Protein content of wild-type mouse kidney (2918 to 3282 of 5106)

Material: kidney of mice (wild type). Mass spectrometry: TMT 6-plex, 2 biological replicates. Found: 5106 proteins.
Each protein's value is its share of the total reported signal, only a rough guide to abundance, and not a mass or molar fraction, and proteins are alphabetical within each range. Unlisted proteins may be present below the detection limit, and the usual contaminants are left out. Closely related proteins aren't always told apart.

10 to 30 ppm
Symbol	Accession	Protein name
Abcc3	B2RX12	ATP-binding cassette sub-family C member 3
Abhd10	Q6PE15	Palmitoyl-protein thioesterase ABHD10, mitochondrial
Abhd12	Q99LR1	Lysophosphatidylserine lipase ABHD12
Abracl	Q4KML4	Costars family protein ABRACL
Abraxas2	Q3TCJ1	BRISC complex subunit Abraxas 2
Acaca	Q5SWU9	Acetyl-CoA carboxylase 1
Acot11	Q8VHQ9	Acyl-coenzyme A thioesterase 11
Acot3	Q9QYR7	Acyl-coenzyme A thioesterase 3
Acox1	Q9R0H0	Peroxisomal acyl-coenzyme A oxidase 1
Acsl3	Q9CZW4	Fatty acid CoA ligase Acsl3
Adissp	Q9D1K7	Adipose-secreted signaling protein
Adss1	P28650	Adenylosuccinate synthetase isozyme 1
Aifm2	Q8BUE4	Ferroptosis suppressor protein 1
Aimp2	Q8R010	Aminoacyl tRNA synthase complex-interacting multifunctional protein 2
Akap9	Q70FJ1	A-kinase anchor protein 9
Alcam	Q61490	CD166 antigen
Aldh1a1	P24549	Aldehyde dehydrogenase 1A1
Ampd2	Q9DBT5	AMP deaminase 2
Ankmy2	Q3TPE9	Ankyrin repeat and MYND domain-containing protein 2
Ankrd17	Q99NH0	Ankyrin repeat domain-containing protein 17
Ano10	Q8BH79	Anoctamin-10
Apbb1ip	Q8R5A3	Amyloid beta A4 precursor protein-binding family B member 1-interacting protein
Apip	Q9WVQ5	Methylthioribulose-1-phosphate dehydratase
Aqr	Q8CFQ3	RNA helicase aquarius
Arfip2	Q8K221	Arfaptin-2
Arhgap17	Q3UIA2	Rho GTPase-activating protein 17
Arhgef12	Q8R4H2	Rho guanine nucleotide exchange factor 12
Arhgef7	Q9ES28	Rho guanine nucleotide exchange factor 7
Armh3	Q6PD19	Armadillo-like helical domain-containing protein 3
Arr3	Q9EQP6	Arrestin-C
Asb9	Q91ZT8	Ankyrin repeat and SOCS box protein 9
Ate1	Q9Z2A5	Arginyl-tRNA--protein transferase 1
Atg16l1	Q8C0J2	Autophagy-related protein 16-1
Atg4b	Q8BGE6	Cysteine protease ATG4B
Atg5	Q99J83	Autophagy protein 5
Atp6v1g3	Q8BMC1	V-type proton ATPase subunit G 3
Atxn7l3b	Q3UD01	Ataxin-7-like protein 3B
Bax	Q07813	Apoptosis regulator BAX
Bcas2	Q9D287	Pre-mRNA-splicing factor SPF27
Bckdk	O55028	Branched-chain alpha-ketoacid dehydrogenase kinase
Becn1	O88597	Beclin-1
C4b	P01029	Complement C4-B
Ca3	P16015	Carbonic anhydrase 3
Card19	Q9D1I2	Caspase recruitment domain-containing protein 19
Carhsp1	Q9CR86	Calcium-regulated heat stable protein 1
Carmil1	Q6EDY6	F-actin-uncapping protein LRRC16A
Casr	Q9QY96	Extracellular calcium-sensing receptor
Cc2d1b	Q8BRN9	Coiled-coil and C2 domain-containing protein 1B
Cd200	O54901	OX-2 membrane glycoprotein
Cd63	P41731	CD63 antigen
Cdh5	P55284	Cadherin-5
Cdk5	P49615	Cyclin-dependent kinase 5
Chid1	Q922Q9	Chitinase domain-containing protein 1
Chtop	Q9CY57	Chromatin target of PRMT1 protein
Ciao1	Q99KN2	Probable cytosolic iron-sulfur protein assembly protein CIAO1
Ciao3	Q7TMW6	Cytosolic iron-sulfur assembly component 3
Clca3a1	Q9QX15	Calcium-activated chloride channel regulator 3A-1
Clcc1	Q99LI2	Chloride channel CLIC-like protein 1
Clcn5	Q9WVD4	H(+)/Cl(-) exchange transporter 5
Cmtr1	Q9DBC3	Cap-specific mRNA (nucleoside-2'-O-)-methyltransferase 1
Cndp1	Q8BUG2	Beta-Ala-His dipeptidase
Cog4	Q8R1U1	Conserved oligomeric Golgi complex subunit 4
Cog7	Q3UM29	Conserved oligomeric Golgi complex subunit 7
Col1a1	P11087	Collagen alpha-1(I) chain
Commd1	Q8K4M5	COMM domain-containing protein 1
Commd4	Q9CQ02	COMM domain-containing protein 4
Commd6	Q3V4B5	COMM domain-containing protein 6
Coq10b	Q3THF9	Coenzyme Q-binding protein COQ10 homolog B, mitochondrial
Coq3	Q8BMS4	Ubiquinone biosynthesis O-methyltransferase, mitochondrial
Cox11	Q6P8I6	Cytochrome c oxidase assembly protein COX11, mitochondrial
Cox7a2l	Q61387	Cytochrome c oxidase subunit 7A2-like, mitochondrial
Cpped1	Q8BFS6	Serine/threonine-protein phosphatase CPPED1
Cpsf1	Q9EPU4	Cleavage and polyadenylation specificity factor subunit 1
Cstf3	Q99LI7	Cleavage stimulation factor subunit 3
Ctbs	Q8R242	Di-N-acetylchitobiase
Ctcf	Q61164	Transcriptional repressor CTCF
Cttn	Q60598	Src substrate cortactin
Cuta	Q9CQ89	Protein CutA
Dapk1	Q80YE7	Death-associated protein kinase 1
Dbn1	Q9QXS6	Drebrin
Dennd3	A2RT67	DENN domain-containing protein 3
Dennd4c	A6H8H2	DENN domain-containing protein 4C
Dhcr7	O88455	7-dehydrocholesterol reductase
Dhx36	Q8VHK9	ATP-dependent DNA/RNA helicase DHX36
Dmac1	Q9CQ00	Distal membrane-arm assembly complex protein 1
Dnajb12	Q9QYI4	DnaJ homolog subfamily B member 12
Dnajc12	Q9R022	DnaJ homolog subfamily C member 12
Dnm3	Q8BZ98	Dynamin-3
Dock6	Q8VDR9	Dedicator of cytokinesis protein 6
Dtd1	Q9DD18	D-aminoacyl-tRNA deacylase 1
Dusp23	Q6NT99	Dual specificity protein phosphatase 23
Ears2	Q9CXJ1	Nondiscriminating glutamyl-tRNA synthetase EARS2, mitochondrial
Elp2	Q91WG4	Elongator complex protein 2
Emc6	Q9CQW0	ER membrane protein complex subunit 6
Emc8	O70378	ER membrane protein complex subunit 8
Epn3	Q91W69	Epsin-3
Eps8l1	Q8R5F8	Epidermal growth factor receptor kinase substrate 8-like protein 1
Ergic2	Q9CR89	Endoplasmic reticulum-Golgi intermediate compartment protein 2
Esyt2	Q3TZZ7	Extended synaptotagmin-2
Exosc7	Q9D0M0	Exosome complex exonuclease RRP42
Exosc9	Q9JHI7	Exosome complex component RRP45
Fads2	Q9Z0R9	Acyl-CoA 6-desaturase
Fam210b	Q9D8B6	Protein FAM210B, mitochondrial
Far1	Q922J9	Fatty acyl-CoA reductase 1
Farp2	Q91VS8	FERM, ARHGEF and pleckstrin domain-containing protein 2
Fcsk	Q7TMC8	L-fucose kinase
Fhod1	Q6P9Q4	FH1/FH2 domain-containing protein 1
Fmnl2	A2APV2	Formin-like protein 2
Foxred1	Q3TQB2	FAD-dependent oxidoreductase domain-containing protein 1
Fut8	Q9WTS2	Alpha-(1,6)-fucosyltransferase
Gabarapl2	P60521	Gamma-aminobutyric acid receptor-associated protein-like 2
Galnt1	O08912	Polypeptide N-acetylgalactosaminyltransferase 1
Gca	Q8VC88	Grancalcin
Gcc2	Q8CHG3	GRIP and coiled-coil domain-containing protein 2
Gde1	Q9JL56	Glycerophosphodiester phosphodiesterase 1
Ggact	Q923B0	Gamma-glutamylaminecyclotransferase
Golga3	P55937	Golgin subfamily A member 3
Golm2	Q6P2L7	Protein GOLM2
Gpaa1	Q9WTK3	GPI-anchor transamidase component GPAA1
Gpam	Q61586	Glycerol-3-phosphate acyltransferase 1, mitochondrial
Gripap1	Q8VD04	GRIP1-associated protein 1
Grtp1	Q9D3N8	Growth hormone-regulated TBC protein 1
Gsk3b	Q9WV60	Glycogen synthase kinase-3 beta
H2-Aa	P14434	H-2 class II histocompatibility antigen, A-B alpha chain
Hddc2	Q3SXD3	5'-deoxynucleotidase HDDC2
Hdgfl2	Q3UMU9	Hepatoma-derived growth factor-related protein 2
Hectd3	Q3U487	E3 ubiquitin-protein ligase HECTD3
Helz2	E9QAM5	3'-5' exoribonuclease HELZ2
Hgsnat	Q3UDW8	Heparan-alpha-glucosaminide N-acetyltransferase
Hk1	P17710	Hexokinase-1
Hnrnpa3	Q8BG05	Heterogeneous nuclear ribonucleoprotein A3
Hnrnpdl	Q9Z130	Heterogeneous nuclear ribonucleoprotein D-like
Hras	Q61411	GTPase HRas
Hs1bp3	Q3TC93	HCLS1-binding protein 3
Hsd17b7	O88736	3-keto-steroid reductase/17-beta-hydroxysteroid dehydrogenase 7
Hspa2	P17156	Heat shock-related 70 kDa protein 2
Ifih1	Q8R5F7	Interferon-induced helicase C domain-containing protein 1
Insr	P15208	Insulin receptor
Ints1	Q6P4S8	Integrator complex subunit 1
Irgq	Q8VIM9	Immunity-related GTPase family Q protein
Itga5	P11688	Integrin alpha-5
Itgb6	Q9Z0T9	Integrin beta-6
Itprid2	Q922B9	Protein ITPRID2
Kgd4	Q9CQX8	Alpha-ketoglutarate dehydrogenase component 4
Kif1c	O35071	Kinesin-like protein KIF1C
Klc1	O88447	Kinesin light chain 1
Kpna3	O35344	Importin subunit alpha-4
L1cam	P11627	Neural cell adhesion molecule L1
Larp7	Q05CL8	La-related protein 7
Letmd1	Q924L1	LETM1 domain-containing protein 1
Lgals9	O08573	Galectin-9
Lpgat1	Q91YX5	Acyl-CoA:lysophosphatidylglycerol acyltransferase 1
Lrrc8a	Q80WG5	Volume-regulated anion channel subunit LRRC8A
Lrrk2	Q5S006	Leucine-rich repeat serine/threonine-protein kinase 2
Lsm12	Q9D0R8	Protein LSM12
Luzp1	Q8R4U7	Leucine zipper protein 1
Mad1l1	Q9WTX8	Mitotic spindle assembly checkpoint protein MAD1
Man2b2	O54782	Epididymis-specific alpha-mannosidase
Maob	Q8BW75	Amine oxidase [flavin-containing] B
Map2k4	P47809	Dual specificity mitogen-activated protein kinase kinase 4
Map4k2	Q61161	Mitogen-activated protein kinase kinase kinase kinase 2
Map4k5	Q8BPM2	Mitogen-activated protein kinase kinase kinase kinase 5
Marcksl1	P28667	MARCKS-related protein
Mcm5	P49718	DNA replication licensing factor MCM5
Mcmbp	Q8R3C0	Mini-chromosome maintenance complex-binding protein
Met	P16056	Hepatocyte growth factor receptor
Mgat2	Q921V5	Alpha-1,6-mannosyl-glycoprotein 2-beta-N-acetylglucosaminyltransferase
Mien1	Q9CQ86	Migration and invasion enhancer 1
Mlx	O08609	Max-like protein X
Mpv17	P19258	Mitochondrial inner membrane protein Mpv17
Mras	O08989	Ras-related protein M-Ras
Mrpl43	Q99N89	Large ribosomal subunit protein mL43
Mrpl55	Q9CZ83	Large ribosomal subunit protein mL55
Mrps25	Q9D125	Small ribosomal subunit protein mS25
Mrps33	Q9D2R8	Small ribosomal subunit protein mS33
Msrb2	Q78J03	Methionine-R-sulfoxide reductase B2, mitochondrial
Mthfd1l	Q3V3R1	Monofunctional C1-tetrahydrofolate synthase, mitochondrial
Mtif2	Q91YJ5	Translation initiation factor IF-2, mitochondrial
Mtmr2	Q9Z2D1	Phosphatidylinositol-3,5-bisphosphate 3-phosphatase MTMR2
Mto1	Q923Z3	5-taurinomethyluridine-[tRNA] synthase subunit MTO1, mitochondrial
Mul1	Q8VCM5	Mitochondrial ubiquitin ligase activator of NFKB 1
Nadsyn1	Q711T7	Glutamine-dependent NAD(+) synthetase
Nars2	Q8BGV0	Asparaginyl-tRNA synthetase
Nfic	P70255	Nuclear factor 1 C-type
Ngp	O08692	Neutrophilic granule protein
Nid2	O88322	Nidogen-2
Nmt2	O70311	Glycylpeptide N-tetradecanoyltransferase 2
Nos1ap	Q9D3A8	Carboxyl-terminal PDZ ligand of neuronal nitric oxide synthase protein
Nphs2	Q91X05	Podocin
Nrp1	P97333	Neuropilin-1
Nubpl	Q9CWD8	Iron-sulfur cluster transfer protein NUBPL
Numb	Q9QZS3	Protein numb homolog
Nup107	Q8BH74	Nuclear pore complex protein Nup107
Nup62	Q63850	Nuclear pore glycoprotein p62
Oard1	Q8R5F3	ADP-ribose glycohydrolase OARD1
Obp1a	Q9D3H2	Odorant-binding protein 1a
Ogfr	Q99PG2	Opioid growth factor receptor
Osbpl3	Q9DBS9	Oxysterol-binding protein-related protein 3
Osbpl6	Q8BXR9	Oxysterol-binding protein-related protein 6
Osgep	Q8BWU5	tRNA N6-adenosine threonylcarbamoyltransferase
Otud6b	Q8K2H2	Deubiquitinase OTUD6B
Otulin	Q3UCV8	Ubiquitin thioesterase otulin
P3h2	Q8CG71	Prolyl 3-hydroxylase 2
Pacs1	Q8K212	Phosphofurin acidic cluster sorting protein 1
Palld	Q9ET54	Palladin
Palm3	A2TJV2	Paralemmin-3
Pam16	Q9CQV1	Mitochondrial import inner membrane translocase subunit TIM16
Pank1	Q8K4K6	Pantothenate kinase 1
Pank4	Q80YV4	4'-phosphopantetheine phosphatase
Paox	Q8C0L6	Peroxisomal N(1)-acetyl-spermine/spermidine oxidase
Parg	O88622	Poly(ADP-ribose) glycohydrolase
Parn	Q8VDG3	Poly(A)-specific ribonuclease PARN
Parvb	Q9ES46	Beta-parvin
Pcmtd1	P59913	Protein-L-isoaspartate O-methyltransferase domain-containing protein 1
Pdap1	Q3UHX2	28 kDa heat- and acid-stable phosphoprotein
Pdcl3	Q8BVF2	Phosducin-like protein 3
Pde2a	Q922S4	cGMP-dependent 3',5'-cyclic phosphodiesterase
Pdp1	Q3UV70	[Pyruvate dehydrogenase [acetyl-transferring]]-phosphatase 1, mitochondrial
Pdzd11	Q9CZG9	PDZ domain-containing protein 11
Pelo	Q80X73	Protein pelota homolog
Pex5	O09012	Peroxisomal targeting signal 1 receptor
Pgam5	Q8BX10	Serine/threonine-protein phosphatase PGAM5, mitochondrial
Phykpl	Q8R1K4	5-phosphohydroxy-L-lysine phospho-lyase
Pi4k2a	Q2TBE6	Phosphatidylinositol 4-kinase type 2-alpha
Pigk	Q9CXY9	GPI-anchor transamidase
Pigs	Q6PD26	GPI-anchor transamidase component PIGS
Pik3ca	P42337	Phosphatidylinositol 4,5-bisphosphate 3-kinase catalytic subunit alpha isoform
Plcl1	Q3USB7	Inactive phospholipase C-like protein 1
Plgrkt	Q9D3P8	Plasminogen receptor (KT)
Plod3	Q9R0E1	Multifunctional procollagen lysine hydroxylase and glycosyltransferase LH3
Pnpla8	Q8K1N1	Calcium-independent phospholipase A2-gamma
Polr2c	P97760	DNA-directed RNA polymerase II subunit RPB3
Ppfibp1	Q8C8U0	Liprin-beta-1
Ppp1r12c	Q3UMT1	Protein phosphatase 1 regulatory subunit 12C
Ppp1r2	Q9DCL8	Protein phosphatase inhibitor 2
Ppp1r9b	Q6R891	Neurabin-2
Ppp3ca	P63328	Protein phosphatase 3 catalytic subunit alpha
Ppp4r1	Q8K2V1	Serine/threonine-protein phosphatase 4 regulatory subunit 1
Ppp4r2	Q0VGB7	Serine/threonine-protein phosphatase 4 regulatory subunit 2
Prkab1	Q9R078	5'-AMP-activated protein kinase subunit beta-1
Prkaca	P05132	cAMP-dependent protein kinase catalytic subunit alpha
Prorsd1	Q9D820	Prolyl-tRNA synthetase associated domain-containing protein 1
Prp4k	Q61136	Serine/threonine-protein kinase PRP4 homolog
Prpf4	Q9DAW6	U4/U6 small nuclear ribonucleoprotein Prp4
Psmb10	O35955	Proteasome subunit beta type-10
Ptdss2	Q9Z1X2	Phosphatidylserine synthase 2
Pten	O08586	Phosphatidylinositol 3,4,5-trisphosphate 3-phosphatase and dual-specificity protein phosphatase PTEN
Ptgds	O09114	Prostaglandin-H2 D-isomerase
Pxdn	Q3UQ28	Peroxidasin homolog
Pxmp2	P42925	Peroxisomal membrane protein 2
Qki	Q9QYS9	KH domain-containing RNA-binding protein QKI
Qrich1	Q3UA37	Transcriptional regulator QRICH1
Rab11fip4	Q8BQP8	Rab11 family-interacting protein 4
Rab25	Q9WTL2	Ras-related protein Rab-25
Rab3gap1	Q80UJ7	Rab3 GTPase-activating protein catalytic subunit
Rab8b	P61028	Ras-related protein Rab-8B
Rabep2	Q91WG2	Rab GTPase-binding effector protein 2
Rabgap1	A2AWA9	Rab GTPase-activating protein 1
Rabl6	Q5U3K5	Rab-like protein 6
Rap1b	Q99JI6	Ras-related protein Rap-1b
Rapgef3	Q8VCC8	Rap guanine nucleotide exchange factor 3
Rbm12	Q8R4X3	RNA-binding protein 12
Rbm14	Q8C2Q3	RNA-binding protein 14
Rbm7	Q9CQT2	RNA-binding protein 7
Rbpms2	Q8VC52	RNA-binding protein with multiple splicing 2
Rdh10	Q8VCH7	Retinol dehydrogenase 10
Rdh7	O88451	Retinol dehydrogenase 7
Rela	Q04207	Transcription factor p65
Ren1	P06281	Renin-1
Rhbg	Q8BUX5	Ammonium transporter Rh type B
Ric8a	Q3TIR3	Chaperone Ric-8A
Rilpl1	Q9JJC6	RILP-like protein 1
Ripk1	Q60855	Receptor-interacting serine/threonine-protein kinase 1
Rnf214	Q8BFU3	RING finger protein 214
Rnpepl1	G5E872	Aminopeptidase RNPEPL1
Rnps1	Q99M28	RNA-binding protein with serine-rich domain 1
Romo1	P60603	Reactive oxygen species modulator 1
Rpa1	Q8VEE4	Replication protein A 70 kDa DNA-binding subunit
Rps15	P62843	Small ribosomal subunit protein uS19
Rps27	Q6ZWU9	Small ribosomal subunit protein eS27
Rps6ka1	P18653	Ribosomal protein S6 kinase alpha-1
Rtn3	Q9ES97	Reticulon-3
Sart1	Q9Z315	U4/U6.U5 tri-snRNP-associated protein 1
Scarb2	O35114	Lysosome membrane protein 2
Scyl1	Q9EQC5	N-terminal kinase-like protein
Sdc4	O35988	Syndecan-4
Sdf2l1	Q9ESP1	Stromal cell-derived factor 2-like protein 1
Sec61b	Q9CQS8	Protein transport protein Sec61 subunit beta
Serpina1f	Q9DCQ7	Alpha-1-antitrypsin 1-6
Sfrp1	Q8C4U3	Secreted frizzled-related protein 1
Slc12a9	Q99MR3	Solute carrier family 12 member 9
Slc16a4	Q8R0M8	Monocarboxylate transporter 5
Slc25a22	Q9D6M3	Mitochondrial glutamate carrier 1
Slc25a23	Q6GQS1	Mitochondrial adenyl nucleotide antiporter SLC25A23
Slc26a6	Q8CIW6	Solute carrier family 26 member 6
Slc30a1	Q60738	Proton-coupled zinc antiporter SLC30A1
Slc38a3	Q9DCP2	Sodium-coupled neutral amino acid transporter 3
Slc4a2	P13808	Anion exchange protein 2
Slfn5	Q8CBA2	Schlafen family member 5
Slirp	Q9D8T7	SRA stem-loop-interacting RNA-binding protein, mitochondrial
Slmap	Q3URD3	Sarcolemmal membrane-associated protein
Smap1	Q91VZ6	Stromal membrane-associated protein 1
Smap2	Q7TN29	Stromal membrane-associated protein 2
Smarca4	Q3TKT4	SWI/SNF-related matrix-associated actin-dependent regulator of chromatin subfamily A member 4
Smarcb1	Q9Z0H3	SWI/SNF-related matrix-associated actin-dependent regulator of chromatin subfamily B member 1
Snrpc	Q62241	U1 small nuclear ribonucleoprotein C
Snx29	Q9D3S3	Sorting nexin-29
Spta1	P08032	Spectrin alpha chain, erythrocytic 1
Sptb	P15508	Spectrin beta chain, erythrocytic
Sptlc1	O35704	Serine palmitoyltransferase 1
Srgap2	Q91Z67	SLIT-ROBO Rho GTPase-activating protein 2
Srsf4	Q8VE97	Serine/arginine-rich splicing factor 4
Stam2	O88811	Signal transducing adapter molecule 2
Stk24	Q99KH8	Serine/threonine-protein kinase 24
Stub1	Q9WUD1	E3 ubiquitin-protein ligase CHIP
Stx6	Q9JKK1	Syntaxin-6
Stxbp1	O08599	Syntaxin-binding protein 1
Supt6h	Q62383	Transcription elongation factor SPT6
Supv3l1	Q80YD1	ATP-dependent RNA helicase SUPV3L1, mitochondrial
Surf1	P09925	Surfeit locus protein 1
Sympk	Q80X82	Symplekin
Tatdn1	Q6P8M1	Deoxyribonuclease TATDN1
Tbc1d1	Q60949	TBC1 domain family member 1
Tefm	Q5SSK3	Transcription elongation factor, mitochondrial
Thumpd3	P97770	tRNA (guanine(6)-N(2))-methyltransferase THUMP3
Tm9sf1	Q9DBU0	Transmembrane 9 superfamily member 1
Tmed3	Q78IS1	Transmembrane emp24 domain-containing protein 3
Tmem109	Q3UBX0	Voltage-gated monoatomic cation channel TMEM109
Tmem126a	Q9D8Y1	Transmembrane protein 126A
Tmem201	A2A8U2	Transmembrane protein 201
Tmem63b	Q3TWI9	Mechanosensitive cation channel TMEM63B
Tmem72	Q8C3K5	Transmembrane protein 72
Tnfaip8	Q921Z5	Tumor necrosis factor alpha-induced protein 8
Tnks1bp1	P58871	182 kDa tankyrase-1-binding protein
Tprg1l	Q9DBS2	Tumor protein p63-regulated gene 1-like protein
Trappc10	Q3TLI0	Trafficking protein particle complex subunit 10
Trim3	Q9R1R2	Tripartite motif-containing protein 3
Trim32	Q8CH72	E3 ubiquitin-protein ligase TRIM32
Trim56	Q80VI1	E3 ubiquitin-protein ligase TRIM56
Trmt112	Q9DCG9	Multifunctional methyltransferase subunit TRM112-like protein
Tspan15	F7BWT7	Tetraspanin-15
Tubb2b	Q9CWF2	Tubulin beta-2B chain
Txlna	Q6PAM1	Alpha-taxilin
Txnrd3	Q99MD6	Thioredoxin reductase 3
U2af1	Q9D883	Splicing factor U2AF 35 kDa subunit
Ube2h	P62257	Ubiquitin-conjugating enzyme E2 H
Ubfd1	Q78JW9	Ubiquitin domain-containing protein UBFD1
Ubl4a	P21126	Ubiquitin-like protein 4A
Ubr1	O70481	E3 ubiquitin-protein ligase UBR1
Ugt3a1	Q3UP75	UDP-glucuronosyltransferase 3A1
Usp16	Q99LG0	Ubiquitin carboxyl-terminal hydrolase 16
Vamp8	O70404	Vesicle-associated membrane protein 8
Vars2	Q3U2A8	Valine--tRNA ligase, mitochondrial
Vcpip1	Q8CDG3	Deubiquitinating protein VCPIP1
Vipas39	Q8BGQ1	Spermatogenesis-defective protein 39 homolog
Vps50	Q8CI71	Syndetin
Wdsub1	Q9D0I6	WD repeat, SAM and U-box domain-containing protein 1
Xpnpep3	B7ZMP1	Xaa-Pro aminopeptidase 3
Xrcc5	P27641	X-ray repair cross-complementing protein 5
Ythdf1	P59326	YTH domain-containing family protein 1
Zbtb20	Q8K0L9	Zinc finger and BTB domain-containing protein 20
Zfyve1	Q810J8	Zinc finger FYVE domain-containing protein 1
Zgpat	Q8VDM1	Zinc finger CCCH-type with G patch domain-containing protein
Znf326	O88291	DBIRD complex subunit ZNF326
Znf638	Q61464	Zinc finger protein 638